# Whole-cell proteome of human HEK293 cells overexpressing FLAG-tagged UPF3A

UPF3A and its paralog UPF3B help activate nonsense-mediated mRNA decay (NMD), a pathway that degrades mRNAs carrying premature stop codons. UPF3A has been proposed to act either as a weak activator or as an inhibitor of NMD, but the study found that neither its overexpression nor its knockout substantially changed global NMD activity, arguing against an inhibitory role. Here HEK293 cells were induced with cumate for 72 hours to express FLAG-tagged UPF3A, and their whole-cell proteome was compared with that of unmodified cells.

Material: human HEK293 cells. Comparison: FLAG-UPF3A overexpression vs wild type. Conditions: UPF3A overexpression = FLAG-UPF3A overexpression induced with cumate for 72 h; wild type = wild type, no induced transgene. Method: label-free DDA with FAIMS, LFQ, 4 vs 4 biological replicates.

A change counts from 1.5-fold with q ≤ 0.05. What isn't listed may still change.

Of 5052 proteins tested, 82 were higher and 119 lower in “UPF3A overexpression” than in “wild type”.

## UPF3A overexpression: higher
- KMT2C Histone-lysine N-methyltransferase 2C [3.6×, 4/4 agree]
- BRI3BP/ARHGEF17 BRI3-binding protein [2×, 4/4 agree]
- MTR Methionine synthase [1.8×, 4/4 agree]
- GLA Alpha-galactosidase A [1.7×, 4/4 agree]
- ACADVL Very long-chain specific acyl-CoA dehydrogenase, mitochondrial [1.5×, 4/4 agree]

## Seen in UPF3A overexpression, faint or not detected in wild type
- UPF3A Regulator of nonsense transcripts 3A [4/4 replicates]
- CACHD1 VWFA and cache domain-containing protein 1 [4/4 replicates]
- ITGB6 Integrin beta-6 [4/4 replicates]
- OSTC Oligosaccharyltransferase complex subunit OSTC [4/4 replicates]
- MYBL2 Myb-related protein B [4/4 replicates]
- OFD1 Centriole and centriolar satellite protein OFD1 [4/4 replicates]
- NDUFB11 NADH dehydrogenase [ubiquinone] 1 beta subcomplex subunit 11, mitochondrial [4/4 replicates]
- NDUFC2 NADH dehydrogenase [ubiquinone] 1 subunit C2 [4/4 replicates]
- UBE3B Ubiquitin-protein ligase E3B [4/4 replicates]
- BRCA2 Breast cancer type 2 susceptibility protein [4/4 replicates]
- RHOC Rho-related GTP-binding protein RhoC [4/4 replicates]
- BCAP29 B-cell receptor-associated protein 29 [4/4 replicates]
- CD55 Complement decay-accelerating factor [4/4 replicates]
- RBM5 RNA-binding protein 5 [4/4 replicates]
- SLC39A3 Zinc transporter ZIP3 [4/4 replicates]
- ATP5ME ATP synthase F(0) complex subunit e, mitochondrial [4/4 replicates]
- NDUFB5 NADH dehydrogenase [ubiquinone] 1 beta subcomplex subunit 5, mitochondrial [4/4 replicates]
- MAP9 Microtubule-associated protein 9 [4/4 replicates]
- LETMD1 LETM1 domain-containing protein 1 [4/4 replicates]
- AUH Methylglutaconyl-CoA hydratase, mitochondrial [4/4 replicates]
- ZC3H8 Zinc finger CCCH domain-containing protein 8 [4/4 replicates]
- CBX4 E3 SUMO-protein ligase CBX4 [4/4 replicates]
- TRPS1 Zinc finger transcription factor Trps1 [4/4 replicates]
- RPLP1 Large ribosomal subunit protein P1 [4/4 replicates]
- CTIF CBP80/20-dependent translation initiation factor [4/4 replicates]
- TXN2 Thioredoxin, mitochondrial [4/4 replicates]
- BARD1 BRCA1-associated RING domain protein 1 [4/4 replicates]
- SLC25A21 Mitochondrial 2-oxodicarboxylate carrier [4/4 replicates]
- PALM Paralemmin-1 [4/4 replicates]
- TSPYL1 Testis-specific Y-encoded-like protein 1 [4/4 replicates]
- MFN1 Mitofusin-1 [4/4 replicates]
- DAP Death-associated protein 1 [4/4 replicates]
- JADE3 Protein Jade-3 [4/4 replicates]
- GOLGA4 Golgin subfamily A member 4 [4/4 replicates]
- NXT1/NXT2 NTF2-related export protein 1 [4/4 replicates]
- TFAP2A/TFAP2B/TFAP2E Transcription factor AP-2-alpha [4/4 replicates]
- TMED3 Transmembrane emp24 domain-containing protein 3 [4/4 replicates]
- PGM2L1 Glucose 1,6-bisphosphate synthase [4/4 replicates]
- CAMLG Guided entry of tail-anchored proteins factor CAMLG [4/4 replicates]
- POLG2 DNA polymerase subunit gamma-2 [4/4 replicates]
- NR2C2 Nuclear receptor subfamily 2 group C member 2 [4/4 replicates]
- MRPL55 Large ribosomal subunit protein mL55 [4/4 replicates]
- ZNF787 Zinc finger protein 787 [4/4 replicates]
- ING1 Inhibitor of growth protein 1 [4/4 replicates]
- ENTR1 Endosome-associated-trafficking regulator 1 [4/4 replicates]
- ZNF830 Zinc finger protein 830 [4/4 replicates]
- DGKZ Diacylglycerol kinase zeta [4/4 replicates]
- MIER1 Mesoderm induction early response protein 1 [4/4 replicates]
- DYNC2I2 Cytoplasmic dynein 2 intermediate chain 2 [4/4 replicates]
- ARPP19 cAMP-regulated phosphoprotein 19 [4/4 replicates]
- CKMT2 Creatine kinase S-type, mitochondrial [4/4 replicates]
- GHDC GH3 domain-containing protein [4/4 replicates]
- EYA4 Protein phosphatase EYA4 [4/4 replicates]
- POLE2 DNA polymerase epsilon subunit 2 [4/4 replicates]
- LDAH Lipid droplet-associated hydrolase [4/4 replicates]
- POU3F2 POU domain, class 3, transcription factor 2 [4/4 replicates]
- ZNF143 Zinc finger protein 143 [4/4 replicates]
- FBN2 Fibrillin-2 [4/4 replicates]
- C11orf54 Ester hydrolase C11orf54 [4/4 replicates]
- FHIP2A FHF complex subunit HOOK interacting protein 2A [4/4 replicates]
- OVCA2 Esterase OVCA2 [4/4 replicates]
- PEX12 Peroxisome assembly protein 12 [4/4 replicates]
- PIK3R1 Phosphatidylinositol 3-kinase regulatory subunit alpha [4/4 replicates]
- ISG20L2 Interferon-stimulated 20 kDa exonuclease-like 2 [4/4 replicates]
- ZFYVE9 Zinc finger FYVE domain-containing protein 9 [4/4 replicates]
- DYM Dymeclin [4/4 replicates]
- RFX5 DNA-binding protein RFX5 [4/4 replicates]
- FAM120C Constitutive coactivator of PPAR-gamma-like protein 2 [4/4 replicates]
- ATG2A Autophagy-related protein 2 homolog A [4/4 replicates]
- MTO1 5-taurinomethyluridine-[tRNA] synthase subunit MTO1, mitochondrial [4/4 replicates]
- TADA1 Transcriptional adapter 1 [4/4 replicates]
- KBTBD4 Kelch repeat and BTB domain-containing protein 4 [4/4 replicates]
- ABL1 Tyrosine-protein kinase ABL1 [4/4 replicates]
- PPP4R3B Serine/threonine-protein phosphatase 4 regulatory subunit 3B [4/4 replicates]
- CDS1 Phosphatidate cytidylyltransferase 1 [4/4 replicates]
- KDM4B Lysine-specific demethylase 4B [4/4 replicates]
- TET1 Methylcytosine dioxygenase TET1 [4/4 replicates]

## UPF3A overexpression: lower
- LAGE3 EKC/KEOPS complex subunit LAGE3 [3.6×, 4/4 agree]
- CPPED1 Serine/threonine-protein phosphatase CPPED1 [2.7×, 4/4 agree]
- ATE1 Arginyl-tRNA--protein transferase 1 [2.7×, 4/4 agree]
- CRABP2 Cellular retinoic acid-binding protein 2 [2.4×, 4/4 agree]
- PRXL2A Peroxiredoxin-like 2A [2×, 3/3 agree]
- SULT1A1/SULT1A2 Sulfotransferase 1A1 [2×, 4/4 agree]
- FAH Fumarylacetoacetase [1.9×, 4/4 agree]
- ERAL1 GTPase Era, mitochondrial [1.8×, 4/4 agree]
- ANXA1 Annexin A1 [1.8×, 4/4 agree]
- KRT19 Keratin, type I cytoskeletal 19 [1.7×, 4/4 agree]
- CRMP1 Dihydropyrimidinase-related protein 1 [1.7×, 4/4 agree]
- PSMD10 26S proteasome non-ATPase regulatory subunit 10 [1.7×, 4/4 agree]
- CORO7 Coronin-7 [1.6×, 4/4 agree]
- NME4 Nucleoside diphosphate kinase, mitochondrial [1.6×, 4/4 agree]

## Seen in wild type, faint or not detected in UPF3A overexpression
- MBIP MAP3K12-binding inhibitory protein 1 [4/4 replicates]
- CROCC Rootletin [4/4 replicates]
- MRPL57 Large ribosomal subunit protein mL63 [4/4 replicates]
- TDRD7 Tudor domain-containing protein 7 [4/4 replicates]
- TTC3 E3 ubiquitin-protein ligase TTC3 [4/4 replicates]
- CD109 CD109 antigen [4/4 replicates]
- TPGS1 Tubulin polyglutamylase complex subunit 1 [4/4 replicates]
- MRPL27 Large ribosomal subunit protein bL27m [4/4 replicates]
- RWDD1 RWD domain-containing protein 1 [4/4 replicates]
- MT-CO3 Cytochrome c oxidase subunit 3 [4/4 replicates]
- CD99 CD99 antigen [4/4 replicates]
- ZNF428 Zinc finger protein 428 [4/4 replicates]
- CTTNBP2NL CTTNBP2 N-terminal-like protein [4/4 replicates]
- ARHGEF6 Rho guanine nucleotide exchange factor 6 [4/4 replicates]
- PAQR4 Progestin and adipoQ receptor family member 4 [4/4 replicates]
- KBTBD11 Kelch repeat and BTB domain-containing protein 11 [4/4 replicates]
- MED17 Mediator of RNA polymerase II transcription subunit 17 [4/4 replicates]
- PPFIA3 Liprin-alpha-3 [4/4 replicates]
- RBIS Ribosomal biogenesis factor [4/4 replicates]
- RPS19BP1 Active regulator of SIRT1 [4/4 replicates]
- TOP3A DNA topoisomerase 3-alpha [4/4 replicates]
- RBPJ Recombining binding protein suppressor of hairless [4/4 replicates]
- GEN1 Flap endonuclease GEN homolog 1 [4/4 replicates]
- DHX35 Probable ATP-dependent RNA helicase DHX35 [4/4 replicates]
- CBLL1 E3 ubiquitin-protein ligase Hakai [4/4 replicates]
- KATNIP Katanin-interacting protein [4/4 replicates]
- NUDT4 Diphosphoinositol polyphosphate phosphohydrolase 2 [4/4 replicates]
- KCNAB2 Voltage-gated potassium channel subunit beta-2 [4/4 replicates]
- SERINC1 Serine incorporator 1 [4/4 replicates]
- HDAC7 Histone deacetylase 7 [4/4 replicates]
- CDC42EP1 Cdc42 effector protein 1 [4/4 replicates]
- PTCD1 Pentatricopeptide repeat-containing protein 1, mitochondrial [4/4 replicates]
- RABEP2 Rab GTPase-binding effector protein 2 [4/4 replicates]
- ARL5B/ARL5A ADP-ribosylation factor-like protein 5B [4/4 replicates]
- ACBD5 Acyl-CoA-binding domain-containing protein 5 [4/4 replicates]
- TSPAN6 Tetraspanin-6 [4/4 replicates]
- RAB8B Ras-related protein Rab-8B [4/4 replicates]
- ADI1 Acireductone dioxygenase [4/4 replicates]
- ASAH1 Acid ceramidase [4/4 replicates]
- L3MBTL2 Lethal(3)malignant brain tumor-like protein 2 [4/4 replicates]
- CIAO3 Cytosolic iron-sulfur assembly component 3 [4/4 replicates]
- RNF138 E3 ubiquitin-protein ligase RNF138 [4/4 replicates]
- ITGA5 Integrin alpha-5 [4/4 replicates]
- SPINT2 Kunitz-type protease inhibitor 2 [4/4 replicates]
- PFDN5 Prefoldin subunit 5 [4/4 replicates]
- SHCBP1 SHC SH2 domain-binding protein 1 [4/4 replicates]
- TTC5 Tetratricopeptide repeat protein 5 [4/4 replicates]
- UIMC1 BRCA1-A complex subunit RAP80 [4/4 replicates]
- ACTR6 Actin-related protein 6 [4/4 replicates]
- HIF1AN Hypoxia-inducible factor 1-alpha inhibitor [4/4 replicates]
- PRKAR1B cAMP-dependent protein kinase type I-beta regulatory subunit [4/4 replicates]
- CES3 Carboxylesterase 3 [4/4 replicates]
- FBXL19 F-box/LRR-repeat protein 19 [4/4 replicates]
- LYRM4 LYR motif-containing protein 4 [4/4 replicates]
- GSTCD Glutathione S-transferase C-terminal domain-containing protein [4/4 replicates]
- ZFAND1 AN1-type zinc finger protein 1 [4/4 replicates]
- RETREG3 Reticulophagy regulator 3 [4/4 replicates]
- CCDC93 Coiled-coil domain-containing protein 93 [4/4 replicates]
- RETSAT All-trans-retinol 13,14-reductase [4/4 replicates]
- TCEAL3/TCEAL5 Transcription elongation factor A protein-like 3 [4/4 replicates]
- STK38 Serine/threonine-protein kinase 38 [4/4 replicates]
- INPP5B Type II inositol 1,4,5-trisphosphate 5-phosphatase [4/4 replicates]
- CLK4 Dual specificity protein kinase CLK4 [4/4 replicates]
- STON1 Stonin-1 [4/4 replicates]
- MCUB Calcium uniporter regulatory subunit MCUb, mitochondrial [4/4 replicates]
- APPBP2 Amyloid protein-binding protein 2 [4/4 replicates]
- MLX Max-like protein X [4/4 replicates]
- DENND4C DENN domain-containing protein 4C [4/4 replicates]
- PRKCZ Protein kinase C zeta type [4/4 replicates]
- SORL1 Sortilin-related receptor [4/4 replicates]
- ANXA3 Annexin A3 [4/4 replicates]
- SNX30 Sorting nexin-30 [4/4 replicates]
- TPRG1L Tumor protein p63-regulated gene 1-like protein [4/4 replicates]
- FBRS Probable fibrosin-1 [4/4 replicates]
- GATAD1 GATA zinc finger domain-containing protein 1 [4/4 replicates]
- ALAD Delta-aminolevulinic acid dehydratase [4/4 replicates]
- FBXO7 F-box only protein 7 [4/4 replicates]
- KLHL9 Kelch-like protein 9 [4/4 replicates]
- TMOD2 Tropomodulin-2 [4/4 replicates]
- AVEN Cell death regulator Aven [4/4 replicates]
- GNG12 Guanine nucleotide-binding protein G(I)/G(S)/G(O) subunit gamma-12 [4/4 replicates]
- NCOA6 Nuclear receptor coactivator 6 [4/4 replicates]
- WDR7 WD repeat-containing protein 7 [4/4 replicates]
- GLCE D-glucuronyl C5-epimerase [4/4 replicates]
- USP1 Ubiquitin carboxyl-terminal hydrolase 1 [4/4 replicates]
- ARHGEF12 Rho guanine nucleotide exchange factor 12 [4/4 replicates]
- NOA1 Nitric oxide-associated protein 1 [4/4 replicates]
- EPHA7 Ephrin type-A receptor 7 [4/4 replicates]
- ATAT1 Alpha-tubulin N-acetyltransferase 1 [4/4 replicates]
- LRP8 Low-density lipoprotein receptor-related protein 8 [4/4 replicates]
- HDAC3 Histone deacetylase 3 [4/4 replicates]
- NCOR2 Nuclear receptor corepressor 2 [4/4 replicates]
- ACAP2 Arf-GAP with coiled-coil, ANK repeat and PH domain-containing protein 2 [4/4 replicates]
- MYD88 Myeloid differentiation primary response protein MyD88 [4/4 replicates]
- MAGI3 Membrane-associated guanylate kinase, WW and PDZ domain-containing protein 3 [4/4 replicates]
- BRSK2/BRSK1 Serine/threonine-protein kinase BRSK2 [4/4 replicates]
- KNL1 Outer kinetochore KNL1 complex subunit KNL1 [4/4 replicates]
- IFT70A Intraflagellar transport protein 70A [4/4 replicates]
- SESN3 Sestrin-3 [4/4 replicates]
- NFX1 Transcriptional repressor NF-X1 [4/4 replicates]
- NAAA N-acylethanolamine-hydrolyzing acid amidase [4/4 replicates]
- AFG1L AFG1-like ATPase [4/4 replicates]
- ZBTB10 Zinc finger and BTB domain-containing protein 10 [4/4 replicates]
- BCAR3 Breast cancer anti-estrogen resistance protein 3 [4/4 replicates]
- MITD1 MIT domain-containing protein 1 [4/4 replicates]

UPF3A itself was detected only in the induced cells, which confirms the overexpression. The other changes are mostly modest, show no coherent pathway theme, and include no obvious group of NMD-related proteins. Many of the proteins seen in only one condition are low-abundance proteins near the detection limit, so single calls should be read with caution.